# Homo sapiens C7orf43 (Trafficking protein particle complex subunit 14)

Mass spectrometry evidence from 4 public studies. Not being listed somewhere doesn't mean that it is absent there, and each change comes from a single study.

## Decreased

* pancreatic cells differentiated in vitro from human embryonic stem cell line HUES8; day 59 duct-like organoids vs day 13 pancreatic progenitors: 1.4-fold (n=3)

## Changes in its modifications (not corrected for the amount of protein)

* S225 phosphorylation (B3KNS5): human pluripotent stem cells differentiating into cerebral organoids; 8 days vs 0 min of differentiation: 1.4-fold higher (n=4)
* S248 phosphorylation (B3KNS5): human skin-derived mast cells cultured from foreskin tissue; SCF (8 min) vs untreated: 1.9-fold lower (n=3)
* S248 phosphorylation (B3KNS5): human pluripotent stem cells differentiating into cerebral organoids; 4 days vs 0 min of differentiation: 1.4-fold higher (n=4)
* S248 phosphorylation (B3KNS5): human pluripotent stem cells differentiating into cerebral organoids; 8 days vs 0 min of differentiation: 1.6-fold higher (n=4)
* T272 phosphorylation (B3KNS5): human RPE-1 retinal pigment epithelial cells; DYRK1A(WT)-SFB overexpression vs parental: 1.9-fold higher (n=4)
* T272 phosphorylation (B3KNS5): human RPE-1 retinal pigment epithelial cells; kinase-dead DYRK1A(K188R)-SFB vs wild-type DYRK1A-SFB overexpression: 1.9-fold lower (n=4)